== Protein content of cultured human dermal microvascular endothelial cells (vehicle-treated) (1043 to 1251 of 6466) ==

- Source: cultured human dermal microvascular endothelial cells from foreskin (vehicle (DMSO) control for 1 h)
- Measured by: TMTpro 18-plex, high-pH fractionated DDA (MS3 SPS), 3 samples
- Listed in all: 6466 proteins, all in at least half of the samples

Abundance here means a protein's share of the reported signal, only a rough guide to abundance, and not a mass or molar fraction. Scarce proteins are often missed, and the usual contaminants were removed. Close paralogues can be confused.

Gene	Share (%)
COL18A1	0.025
HPCAL1	0.025
ERLIN2	0.025
PODXL	0.025
TSG101	0.025
NUP188	0.025
U2AF2	0.025
TMPO	0.025
GRIPAP1	0.025
MMUT	0.025
TIE1	0.025
STOML2	0.025
GPD2	0.025
HNRNPAB	0.025
EIF3J	0.025
CDK11B	0.025
GTPBP4	0.025
PDLIM7	0.025
ADH5	0.025
SLC25A12	0.025
HIP1	0.025
HDGFL2	0.025
MAP1S	0.025
IDH3A	0.025
PPP1R7	0.025
NRDC	0.025
RPSA	0.025
MANF	0.025
KIF1C	0.025
ECI2	0.024
EPS15L1	0.024
NDUFA4	0.024
THOP1	0.024
RPL36A	0.024
FKBP3	0.024
ARRB1	0.024
PSMD6	0.024
ARHGAP17	0.024
KYAT3	0.024
CCDC50	0.024
ITSN2	0.024
MAP2	0.024
SUCLG1	0.024
PFDN5	0.024
RRAS2	0.024
BIRC6	0.024
PSME2	0.024
PTMS	0.024
DCTN3	0.024
COMT	0.024
CPD	0.024
ARFGEF2	0.024
GEMIN5	0.024
COLGALT1	0.024
GSR	0.024
COX5B	0.024
UBE2K	0.024
ZMPSTE24	0.024
SNTB2	0.024
EIF3I	0.024
PNN	0.024
PRKAG1	0.024
TIMM44	0.024
DPP4	0.024
MSH2	0.024
RNMT	0.024
PSMA5	0.024
NUDCD1	0.024
SDF4	0.024
BCAP29	0.024
PPP1R18	0.024
LACTB	0.024
ANKFY1	0.024
ACOT7	0.024
MRPS22	0.024
VASP	0.024
MAN2A1	0.024
PFDN6	0.024
PRKAA1	0.024
CDC73	0.024
RBM10	0.024
SEC24A	0.024
SLC25A13	0.024
NAP1L4	0.023
OXSR1	0.023
CBR1	0.023
RPL24	0.023
BGN	0.023
RPS23	0.023
EIF2S3	0.023
ATG7	0.023
PPP1CA	0.023
TRRAP	0.023
TOMM70	0.023
SUPT5H	0.023
TRIP12	0.023
ABCF2	0.023
PDPR	0.023
NCLN	0.023
NSFL1C	0.023
PRPF31	0.023
NOLC1	0.023
GNS	0.023
PALLD	0.023
ATP1B3	0.023
RIC8A	0.023
ACSL4	0.023
SUPT6H	0.023
RBM12	0.023
CUL4A	0.023
DDX18	0.023
ELMO1	0.023
PITPNA	0.023
GLRX3	0.023
MPST	0.023
RPS20	0.023
NDUFV1	0.023
PRKAR1A	0.023
ETFB	0.023
HLA-A	0.023
PPM1G	0.023
RPL10	0.023
SCP2	0.023
PPP5C	0.023
PUM3	0.023
RAB14	0.023
NAPA	0.023
RPS16	0.023
NAE1	0.023
HSDL2	0.023
SSRP1	0.023
PAPSS1	0.023
GAPVD1	0.023
PGM2L1	0.023
NUP153	0.023
PCCA	0.023
DAP3	0.023
NEDD8	0.023
SKP1	0.023
GLB1	0.022
DEK	0.022
SLC33A1	0.022
SF1	0.022
TNPO3	0.022
CAMK2D	0.022
RALA	0.022
SRI	0.022
ELP1	0.022
PSMB3	0.022
DYNC1LI2	0.022
PHPT1	0.022
HECTD3	0.022
USP24	0.022
AP3M1	0.022
RAB3GAP2	0.022
FABP5	0.022
PMPCA	0.022
ZFR	0.022
HEATR5B	0.022
NPLOC4	0.022
DHX36	0.022
CALM3	0.022
FAM114A1	0.022
PAF1	0.022
PRRC1	0.022
ANKRD17	0.022
TMED9	0.022
RABGGTA	0.022
PALMD	0.022
WASF2	0.022
PDHA1	0.022
GFUS	0.022
CCDC47	0.022
NAP1L1	0.022
PTGR1	0.022
ANXA11	0.022
STXBP2	0.022
GNAI2	0.022
FKBP15	0.022
NECAP2	0.022
WNK1	0.022
USP4	0.022
UMPS	0.022
ATP5PO	0.022
FAF1	0.022
TBCE	0.022
RTF1	0.022
CBX5	0.022
SAMM50	0.022
AHSA1	0.022
CHCHD3	0.022
DHX30	0.022
CLIP2	0.022
TAF15	0.022
RPL35A	0.022
SIN3A	0.022
NAA50	0.022
FNDC3A	0.022
SEC24D	0.022
ARFGAP3	0.022
GCC2	0.022
RNF40	0.022
ANXA7	0.022
TBC1D9B	0.022
CYP51A1	0.022
GNA11	0.022
NCSTN	0.022
EIF3G	0.021
MTR	0.021